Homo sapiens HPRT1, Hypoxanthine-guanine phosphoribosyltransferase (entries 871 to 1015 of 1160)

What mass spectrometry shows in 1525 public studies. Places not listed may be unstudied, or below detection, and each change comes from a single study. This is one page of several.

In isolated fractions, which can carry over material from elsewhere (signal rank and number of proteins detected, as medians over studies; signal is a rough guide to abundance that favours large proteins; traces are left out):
  fibroblasts, cytosol	rank 570 of 6100 (1 study)
  frontal cortex, high-speed pellet	rank 250 of 1100 (1 study)
  prefrontal cortex, large extracellular vesicles	rank 250 of 1100 (1 study)
  MDA-MB-231 cells, culture medium	rank 400 of 2700 (3 studies, 380 to 610)
  fibroblasts, cytosol (Homo sapiens with Murine respirovirus)	rank 600 of 5900 (1 study)
  LAPC-4 cells, extracellular vesicles	rank 590 of 5600 (1 study)
  HPDE cells, culture medium	rank 350 of 2000 (1 study)
  MDA-MB-231 cells, sheddome supernatant	rank 360 of 2100 (1 study)
  A549 cells, culture medium	rank 430 of 2900 (2 studies, 420 to 440)
  LN-308 cells, culture medium	rank 260 of 1100 (1 study)
  cingulate gyrus, sarkosyl-insoluble fraction	rank 270 of 1100 (1 study)
  BxPC-3 cells, culture medium	rank 420 of 2600 (1 study)
  angular gyrus, sarkosyl-insoluble fraction	rank 740 of 7500 (1 study)
  HEK293 cells, nucleoplasm	rank 540 of 4000 (1 study)
  retina, RIPA buffer extract	rank 580 of 4600 (1 study)
  C-33 A cells, cytoplasm	rank 420 of 2300 (1 study)
  MDA-MB-231 cells, extracellular vesicles	rank 300 of 1200 (3 studies, 240 to 540)
  HEK293T cells, culture medium	rank 350 of 1600 (1 study)
  NBL-S cells, plasma membrane	rank 620 of 4800 (1 study)
  THP-1 macrophages, culture medium	rank 310 of 1200 (1 study)
  T128 cells, cell surface	rank 470 of 2800 (1 study)
  H1703 cells, culture medium	rank 300 of 1100 (1 study)
  brain, total lysate	rank 300 of 1100 (1 study)
  MCF10A cells, extracellular vesicles	rank 290 of 1000 (1 study)
  fetal cortex cerebroids, insoluble extracellular matrix fraction	rank 460 of 2500 (1 study)
  pancreatic cancer cell lines, culture medium	rank 510 of 2900 (2 studies, 490 to 520)
  cerebral cortex, synaptoneurosomes	rank 690 of 5400 (1 study)
  MDS-L cells, nucleus	rank 470 of 2400 (1 study)
  BEAS-2B cells, cytoplasm	rank 600 of 3800 (1 study)
  HS-5 cells, culture medium	rank 430 of 1900 (1 study)
  HCT116 cells, cytoplasm	rank 540 of 3000 (2 studies, 390 to 690)
  LoVo cells, culture medium	rank 460 of 2100 (1 study)
  Caco-2 cells, culture medium	rank 460 of 2100 (2 studies, 430 to 490)
  breast cancer cell lines, culture medium	rank 390 of 1500 (1 study)
  colorectal cancer cell lines, culture medium	rank 650 of 4100 (1 study)
  MEG-01 cells, secretome	rank 490 of 2300 (1 study)
  SUIT-2 cells, culture medium	rank 440 of 1900 (1 study)
  AsPC-1 cells, culture medium	rank 380 of 1300 (1 study)
  MOLM-14 cells, extracellular vesicles	rank 560 of 2800 (1 study)
  HEK293T cells, FUS droplets	rank 510 of 2400 (1 study)
  HT-29 cells, culture medium	rank 490 of 2200 (1 study)
  H2228 cells, culture medium	rank 380 of 1300 (1 study)
  NGP cells, plasma membrane	rank 780 of 5500 (1 study)
  engineered vascular tissue, soluble extract	rank 950 of 8100 (1 study)
  H522 cells, culture medium	rank 380 of 1300 (1 study)
  Expi293F cells, extracellular vesicles	rank 570 of 2900 (1 study)
  HNSCC cell lines, culture medium	rank 580 of 3000 (1 study)
  lung cancer cell lines, culture medium	rank 690 of 4100 (1 study)
  substantia nigra, neuromelanin granules	rank 460 of 1800 (1 study)
  MDA-MB-468 cells, culture medium	rank 540 of 2400 (1 study)
  3D bone model, culture medium	rank 520 of 2300 (1 study)
  NB-EBC1 cells, plasma membrane	rank 780 of 5000 (1 study)
  PANC-1 cells, culture medium	rank 520 of 2200 (2 studies, 280 to 770)
  KM12L4a cells, culture medium	rank 590 of 2700 (1 study)
  pancreatic cancer cell lines, cell surface	rank 680 of 3600 (1 study)
  HEK293T cells, extracellular vesicles	rank 660 of 3400 (2 studies, 620 to 710)
  WI-26 fibroblasts, culture medium	rank 520 of 2000 (1 study)
  MCF-7 cells, extracellular vesicles	rank 560 of 2300 (2 studies, 540 to 580)
  HEK293T cells, microsomes	rank 940 of 6400 (1 study)
  JEG-3 cells, extracellular vesicles (Homo sapiens with Zika virus)	rank 490 of 1600 (1 study)
  Jurkat cells, extracellular vesicles	rank 820 of 4600 (1 study)
  lung, soluble fraction	rank 590 of 2300 (1 study)
  colorectal cancer organoids, culture medium	rank 750 of 3700 (1 study)
  KG-1a cells, SMA-resistant membranes	rank 660 of 2700 (1 study)
  neuroblastoma xenograft, plasma membrane	rank 860 of 4300 (1 study)
  HT-29 cells, extracellular vesicles	rank 630 of 2300 (1 study)
  SK-N-BE(2)-C cells, plasma membrane	rank 940 of 4900 (1 study)
  HEK293T cells, lysosomes	rank 690 of 2600 (1 study)
  fetal cortex cerebroids, soluble ECM fraction	rank 730 of 2800 (1 study)
  dental pulp stem cells, culture medium	rank 660 of 2300 (1 study)
  DOK cells, migrasomes	rank 680 of 2300 (1 study)
  vascular smooth muscle cells, extracellular vesicles	rank 900 of 3900 (1 study)
  HEK293T cells, REEP5-positive ER membrane vesicles	rank 880 of 3700 (1 study)
  cancer-associated fibroblasts, culture medium	rank 980 of 4100 (1 study)
  iPSC-derived motor neurons, synaptosomes	rank 890 of 3300 (1 study)
  A549 cells, late endosomes (Homo sapiens with Influenza A virus)	rank 1300 of 7200 (1 study)
  BLaER1 cells, chromatin	rank 1100 of 4800 (1 study)
  foreskin fibroblasts, cytoplasm	rank 1200 of 5900 (1 study)
  iPSC-derived astrocytes, extracellular vesicles (Homo sapiens with JC polyomavirus)	rank 1000 of 3600 (1 study)
  NLF cells, plasma membrane	rank 1100 of 4300 (1 study)
  iPSC-derived astrocytes, extracellular vesicles	rank 1000 of 3600 (1 study)
  HEK293 cells, mitochondria	rank 1000 of 3600 (4 studies, 460 to 1400)
  IMR-5 cells, plasma membrane	rank 1300 of 4500 (1 study)
  K562 cells, NP-40-soluble fraction	rank 1500 of 5400 (1 study)
  spinal cord, synaptoneurosomes	rank 1600 of 5500 (1 study)
  HEK293F cells, nucleus	rank 1500 of 5100 (1 study)
  A549 cells, early endosomes (Homo sapiens with Influenza A virus)	rank 2000 of 7400 (1 study)

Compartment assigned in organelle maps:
  cytosol	U2OS cells, NCI-H1568 cells, NCI-H1975 cells, NCI-H727 cells, Flp-In 293 cells, HEK293 cells, SGBS adipocytes, SGBS preadipocytes, THP-1 cells, iNeurons, iPSC-CMs, CFBE41o- cells, A549 cells

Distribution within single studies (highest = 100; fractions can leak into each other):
  haematopoietic and lymphoid cancer cell lines 100, thyroid cancer cells 80, stomach cancer cell lines 77, pleura cancer cell lines 71, down to autonomic ganglia cancer cell lines 38
  BT-20 cells 100, HCC1143 cells 98, HCC38 cells 86, MCF7 cells 74, down to T47D cells 39
  HCC1937 cells 100, BT-549 cells 54, MDA-MB-453 cells 46, MDA-MB-231 cells 46, down to HCC1599 cells 37
  Kupffer cells 100, liver sinusoidal endothelial cells 66, hepatic stellate cells 27, hepatocytes 8
  RKO cells 100, HT-29 cells 63, induced pluripotent stem cells 49
  Caki-1 cells 100, Caki-2 cells 80, ECRF24 cells 73, A-498 cells 57, down to ACHN cells 50
  KG-1a cells 100, KG-1 cells 84, RS4;11 cells 80, ME-1 cells 80, down to OCI-AML2 cells 28
  COR-L24 cells 100, TT cells 34, KYSE-270 cells 24, SU.86.86 cells 10
  MIA PaCa-2 cells 100, AsPC-1 cells 69, Hs 766T cells 45, PL45 cells 38
  2102Ep cells 100, foreskin fibroblasts 49, embryonic stem cells 46
  HEK293T cells 100, Jurkat cells 61, SK-N-AS cells 35, CAL-33 cells 34
  HEK293T cells 100, HCT116 cells 42, RPE1 cells 38, U2OS cells 29
  SNU-387 cells 100, HLE cells 97, PLC/PRF/5 cells 96, HLF cells 66, down to Huh7 cells 12
  NCI-H1975 cells 100, A431 cells 50, NCI-H2030 cells 50, SK-MEL-2 cells 48, down to SK-MEL-147 cells 20
  pancreatic cancer cell lines culture medium 100, colorectal cancer cell lines culture medium 78, lung cancer cell lines culture medium 74, cancer-associated fibroblasts culture medium 51
  AsPC-1 cells 100, MIA PaCa-2 cells 95, SW1990 cells 89, Panc 10.05 cells 57, down to PANC-1 cells 25
  GAMG cells 100, RKO cells 93, HEK293 cells 89, MCF7 cells 85, down to LNCaP cells 2
  SNU-387 cells 100, HLE cells 97, PLC/PRF/5 cells 96, PH5CH-LTm cells 66, down to Huh7 cells 12
  PANC-1 cells 100, PANC-1 and stellate cell co-culture 73
  PANC-1 cells 100, PANC-1 and stellate cell co-culture 93, pancreatic stellate cells 6
  CaOV3 cells 100, SK-OV-3 cells 92, OVSAHO cells 85, JHOC-5 cells 70, down to IGROV1 cells 38
  fractions of neural stem cells: cytosol 100, whole 88, nucleus 21
  MOLM-16 cells 100, K562 cells 53, NOMO-1 cells 35
  BT-549 cells 100, MDA-MB-231 cells 75, MCF10A cells 38
  fractions of MDA-MB-231 cells: motile vesicles 100, large extracellular vesicles 78, blebbisomes 63, small extracellular vesicles 36

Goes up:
  human 22Rv1 prostate cancer cells vs human RWPE-1 benign prostate epithelial cells; 22Rv1 prostate cancer cells vs benign RWPE-1 cells, both in MEM: 1.7× (n=3)
  human A375 melanoma cells; riboflavin-deficient vs 1 µM riboflavin medium, 144 h: 1.5× (n=5)
  primary human brain astrocytes cultured from healthy cortical tissue; SARS-CoV-2 infection vs mock: 1.4× (n=3)
  primary B cells isolated from human peripheral blood and cultured; EBV infection (4 days) vs uninfected: 1.5× (n=3)
  primary B cells isolated from human peripheral blood and cultured; EBV infection (7 days) vs uninfected: 1.4× (n=3)
  primary B cells isolated from human peripheral blood and cultured; EBV infection (14 days) vs uninfected: 1.4× (n=3)
  primary B cells isolated from human peripheral blood and cultured; EBV infection (28 days) vs uninfected: 1.6× (n=3)
  chromatin fraction of human BLaER1 cells; 24 h after induction vs uninduced, both DMSO vehicle: 1.6× (n=3)
  large extracellular vesicles isolated from blood plasma of healthy adults; 7 days storage vs immediate processing, citrate tube: 3.9× (n=3)
  high-abundance-protein-depleted serum from adult humans; COVID-19 patients vs healthy controls: 1.5× (n=7)
  human BT-549 breast cancer cells vs human MCF-10A breast epithelial cells; BT-549 triple-negative breast cancer cells vs non-tumorigenic MCF-10A cells: 2.7× (n=9)
  human C3A hepatocellular carcinoma cells; 3D culture vs 2D culture: 2.6× (n=3)
  human Calu-3 cells; SARS-CoV-2 infection (24 h) vs mock: 2.3× (n=3)
  engineered cardiac microtissues from human embryonic stem cell-derived cardiomyocytes and fibroblasts; hESC-macrophage engraftment vs no macrophages, day 3: 1.7× (n=7)
  human cerebral organoids derived from stem cells; day 70 vs day 0 of differentiation: 1.5× (n=4)
  human cerebral organoids derived from stem cells; day 120 vs day 0 of differentiation: 1.6× (n=4)
  colorectal adenocarcinoma tissue of colorectal cancer patients vs colonic mucosa of colorectal cancer patients; colorectal adenocarcinoma vs matched benign colonic mucosa: 1.5× (n=15)
  10-week cortical organoids differentiated from human induced pluripotent stem cells vs human induced pluripotent stem cells (UCLiOO017-A-1 line); cortical organoids (IDMA medium) vs undifferentiated iPSCs: 2.3× (n=3)
  10-week cortical organoids differentiated from human induced pluripotent stem cells vs human induced pluripotent stem cells (UCLiOO017-A-1 line); cortical organoids (BrainPhys medium) vs undifferentiated iPSCs: 1.6× (n=3)
  human CRL-1620 brain cancer cells; Plasmax vs DMEM culture medium: 1.6× (n=3)
  crude chromatin fraction of human HEK293 cells; heat shock vs control: 2.4× (n=3)
  crude chromatin fraction of human HEK293 cells; heat shock followed by recovery vs control: 4.4× (n=3)
  mitochondria isolated from human HEK293 cells; GTPBP8 knockout vs wild type: 3.6× (n=3)
  extracellular vesicles from human HEK-293T cells; TSPAN2 overexpression vs CD63 overexpression: 1.7× (n=3)
  hepatic progenitor cells (day 9 of differentiation) derived from human embryonic stem cells; HNF4A DNA-binding domain deletion vs wild type, at day 9: 1.6× (n=4)
  hepatic progenitor cells (day 9 of differentiation) derived from human embryonic stem cells; HNF4A SUMO consensus motif mutant (K365R, D367A) vs wild type, at day 9: 1.6× (n=4)
  immature hepatocytes (day 16 of differentiation) derived from human embryonic stem cells; HNF4A DNA-binding domain deletion vs wild type, at day 16: 3.6× (n=4)
  human HT-29 colorectal adenocarcinoma cells; 25 µM mitragynine (24 h) vs DMSO vehicle: 1.9× (n=5)
  human iPSC-derived NGN2-induced glial-free excitatory neurons (igNeurons) differentiated from iPSCs; day 40 neurons vs undifferentiated iPSCs: 2.3× (n=3)
  human induced pluripotent stem cells 201B7 vs human dermal fibroblasts HDF1388 in culture; iPSC 201B7 vs parental dermal fibroblasts: 3.8× (n=3)
  infrarenal abdominal aorta tissue from human adults; aneurysm tissue without thrombus vs control aorta: 1.7× (n=5)
  small extracellular vesicles from the supernatant of human iPSC-derived astrocytes; JC polyomavirus infection (day 21) vs mock infection: 2.2× (n=4)